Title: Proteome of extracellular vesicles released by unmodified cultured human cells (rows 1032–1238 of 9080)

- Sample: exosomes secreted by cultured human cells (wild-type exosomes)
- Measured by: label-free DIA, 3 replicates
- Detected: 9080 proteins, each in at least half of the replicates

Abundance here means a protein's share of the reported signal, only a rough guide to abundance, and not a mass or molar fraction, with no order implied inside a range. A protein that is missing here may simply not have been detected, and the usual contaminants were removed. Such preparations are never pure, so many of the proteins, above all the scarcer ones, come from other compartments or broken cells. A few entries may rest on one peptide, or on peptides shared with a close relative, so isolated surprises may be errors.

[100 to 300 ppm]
AACS: annotated in: cytoplasm and cytosol; ABRAXAS2: annotated in: cytoplasm and nucleus; ACO2: annotated in: mitochondrion; ADAR: annotated in: cytoplasm and nucleus; AFG2B: annotated in: cytoplasm and cytoskeleton; AIDA; AIMP1: annotated in: nucleus and cytoplasm; AK1: annotated in: cytoplasm; ALCAM: annotated in: cell membrane and cell projection; ALDH1A2: annotated in: cytoplasm; ANKRD52; ANP32B: annotated in: nucleus and cytoplasm; AP1G1: annotated in: Golgi and cytoplasmic vesicle; AP3D1: annotated in: cytoplasm and Golgi; AQR: annotated in: nucleus and nucleoplasm; ARRDC1: annotated in: cell membrane; ATG7: annotated in: cytoplasm and preautophagosomal structure; ATP6AP1: annotated in: endoplasmic reticulum and cytoplasmic vesicle; ATP6V0A1: annotated in: cytoplasmic vesicle and clathrin-coated vesicle membrane; ATP6V1H: annotated in: cytoplasmic vesicle and clathrin-coated vesicle membrane; BABAM2: annotated in: cytoplasm and nucleus; BAG2; BPGM; BPNT1; BUB1B: annotated in: cytoplasm and nucleus; CALM1/CALM2/CALM3: annotated in: cytoplasm and cytoskeleton; CAMK2G: annotated in: sarcoplasmic reticulum membrane; CBR3: annotated in: cytoplasm; CCDC93: annotated in: early endosome.
CD276: annotated in: membrane; CD63: annotated in: cell membrane and lysosome; CDH2: annotated in: cell membrane and sarcolemma; CHPF: annotated in: Golgi and cytoplasm; CIP2A: annotated in: cytoplasm and chromosome; CKMT1A: annotated in: mitochondrion; CLN5: annotated in: lysosome and membrane; CNDP2: annotated in: cytoplasm; CNOT9: annotated in: nucleus and cytoplasm; COG3: annotated in: Golgi; COL3A1: annotated in: secreted and extracellular space; COLGALT1: annotated in: endoplasmic reticulum; CSNK1G3: annotated in: cytoplasm; CSNK2B: annotated in: nucleus; CTBP2: annotated in: nucleus and synapse; CTNND1: annotated in: cell junction and adherens junction; CTU2: annotated in: cytoplasm; CUL1; CUL3: annotated in: nucleus and Golgi; CUL4B: annotated in: cytoplasm and nucleus; CUL9: annotated in: cytoplasm; CWF19L1; DCTN2: annotated in: cytoplasm and cytoskeleton; DEK: annotated in: nucleus; DNAAF5: annotated in: cytoplasm and dynein axonemal particle; DNAJC13: annotated in: early endosome and early endosome membrane; DPYSL5: annotated in: cytoplasm; DRG2: annotated in: nucleus and cytoplasm; EIF2B5: annotated in: cytoplasm and cytosol.
EIF4E2: annotated in: cytoplasm and p-body; EIF6: annotated in: cytoplasm and nucleus; ELAC2: annotated in: mitochondrion and nucleus; ELP2: annotated in: cytoplasm and nucleus; ENPP1: annotated in: cell membrane and basolateral cell membrane; ERBIN: annotated in: cell junction and hemidesmosome; ESD: annotated in: cytoplasm and cytoplasmic vesicle; EXOC2: annotated in: midbody and midbody ring; FAM98B: annotated in: nucleus and cytoplasm; FAT1: annotated in: cell membrane and nucleus; FERMT2: annotated in: cytoplasm and cell cortex; FKBP3: annotated in: nucleus; FOCAD: annotated in: cell junction and focal adhesion; GALNT2: annotated in: Golgi and secreted; GFPT1; GLUD1: annotated in: mitochondrion and endoplasmic reticulum; GNA11: annotated in: cell membrane and cytoplasm; GPC6: annotated in: cell membrane and secreted; GRWD1: annotated in: nucleus and nucleolus; GSTM2: annotated in: cytoplasm; GSTM3: annotated in: cytoplasm; GTF2B: annotated in: nucleus and chromosome; GTF3C4: annotated in: nucleus; H3-3A: annotated in: nucleus and chromosome; HEATR3; HECTD1; HNRNPF: annotated in: nucleus and nucleoplasm; IGF2BP3: annotated in: nucleus and cytoplasm; ILK: annotated in: cell junction and focal adhesion.
ITGA2: annotated in: membrane; KHDRBS3: annotated in: nucleus; KHSRP: annotated in: nucleus and cytoplasm; KNTC1: annotated in: cytoplasm and nucleus; KPNA4: annotated in: cytoplasm and nucleus; KPNA6; LIG1: annotated in: nucleus; LIN9: annotated in: nucleus and nucleoplasm; LLGL1: annotated in: early endosome membrane and Golgi; LRRC57: annotated in: membrane; LYPLAL1: annotated in: cytoplasm and cytosol; MAP1S: annotated in: nucleus and cytoplasm; MAP4: annotated in: cytoplasm and cytoskeleton; MAPRE2: annotated in: cytoplasm and cytoskeleton; MARCKSL1: annotated in: cytoplasm and cytoskeleton; MKLN1: annotated in: cytoplasm and cytosol; MRE11: annotated in: nucleus and chromosome; MRI1: annotated in: nucleus and cytoplasm; MSN: annotated in: cell membrane and cytoplasm; MTA1: annotated in: nucleus and cytoplasm; MTA2: annotated in: nucleus; MYL12B/MYL12A; NDST2: annotated in: Golgi; NIT1: annotated in: mitochondrion and cytoplasm; NIT2: annotated in: cytoplasm; NME1: annotated in: cytoplasm and nucleus; NOTCH2: annotated in: cell membrane and nucleus; NSDHL: annotated in: endoplasmic reticulum and lipid droplet; NUMA1: annotated in: nucleus and nucleoplasm.
PABPN1: annotated in: nucleus and cytoplasm; PACSIN2: annotated in: cytoplasm and cytoskeleton; PAFAH1B2: annotated in: cytoplasm; PANK4: annotated in: cytoplasm; PCDH20: annotated in: cell membrane; PDCD10: annotated in: cytoplasm and Golgi; PDCL3: annotated in: cytoplasm and perinuclear region; PELP1: annotated in: nucleus and nucleolus; PFN2: annotated in: cytoplasm and cytoskeleton; PI4KA: annotated in: cytoplasm and cell membrane; PIK3C3: annotated in: midbody and late endosome; PKN2: annotated in: cytoplasm and nucleus; PLAA: annotated in: nucleus and cytoplasm; PLS3: annotated in: cytoplasm; PLXNB2: annotated in: cell membrane; PMVK: annotated in: cytoplasm and cytosol; POLD1: annotated in: nucleus; POLR1D: annotated in: nucleus and nucleolus; POLR3C: annotated in: nucleus; POR: annotated in: endoplasmic reticulum; PPID: annotated in: cytoplasm and nucleus; PPIH: annotated in: nucleus and cytoplasm; PPM1G: annotated in: cytoplasm and membrane; PPME1; PPP4R1; PPP4R3A: annotated in: cytoplasm and cytoskeleton; PRIM2; PRKAA1: annotated in: cytoplasm and nucleus; PRPF4: annotated in: nucleus.
PRPS2; PSME2; PSMG2: annotated in: nucleus; PTBP1: annotated in: nucleus; PTPRD: annotated in: membrane; QTRT1: annotated in: cytoplasm and mitochondrion; RABGGTA; RAD50: annotated in: nucleus and chromosome; RALY: annotated in: nucleus; RANBP2: annotated in: nucleus and nuclear pore complex; RANBP9: annotated in: cytoplasm and nucleus; RBM39: annotated in: nucleus; RECQL: annotated in: nucleus; RO60: annotated in: cytoplasm; ROBO2: annotated in: membrane; RPA3: annotated in: nucleus; RPP30: annotated in: nucleus and nucleolus; RPTOR: annotated in: lysosome and cytoplasm; SAE1: annotated in: nucleus; SART3: annotated in: nucleus and nucleoplasm; SCAF4: annotated in: nucleus; SCRIB: annotated in: cell membrane and cell junction; SDK2: annotated in: cell membrane and synapse; SEC24B: annotated in: cytoplasmic vesicle and copii-coated vesicle membrane; SERPINF1: annotated in: secreted and melanosome; SLC12A2: annotated in: basolateral cell membrane; SLC25A48: annotated in: mitochondrion; SLK: annotated in: cytoplasm; SMAD2: annotated in: cytoplasm and nucleus.
SMARCA5: annotated in: nucleus and chromosome; SNRNP40: annotated in: nucleus; SNX24: annotated in: cytoplasmic vesicle membrane; SRSF1: annotated in: cytoplasm and nucleus; STK24: annotated in: cytoplasm and nucleus; SUMO1: annotated in: nucleus and cytoplasm; SUPT6H: annotated in: nucleus; TARBP1; TARDBP: annotated in: nucleus and cytoplasm; TBCB: annotated in: cytoplasm and cytoskeleton; TMEM167A: annotated in: Golgi; TNPO3: annotated in: nucleus and cytoplasm; TP53BP2: annotated in: cytoplasm and perinuclear region; UBE2I: annotated in: nucleus and cytoplasm; UBE2Z: annotated in: cytoplasm and nucleus; UBE3C; UBE4A: annotated in: cytoplasm; UFD1: annotated in: nucleus and cytoplasm; UFL1: annotated in: endoplasmic reticulum and cytoplasm; USP11: annotated in: nucleus and cytoplasm; USP4: annotated in: cytoplasm and nucleus; VAMP7: annotated in: cytoplasmic vesicle and secretory vesicle membrane; VPS11: annotated in: endosome and late endosome membrane; VPS35L: annotated in: membrane and endosome; VPS53: annotated in: Golgi and endosome membrane; WASH3P/WASH2P: annotated in: early endosome and early endosome membrane; WASHC5: annotated in: cytoplasm and cytosol; WNT5A: annotated in: secreted and extracellular space; XPO7: annotated in: cytoplasm and nucleus.
XRN2: annotated in: nucleus and nucleolus; XYLT2: annotated in: Golgi and secreted; ZBTB10: annotated in: nucleus; ZWILCH: annotated in: chromosome and centromere.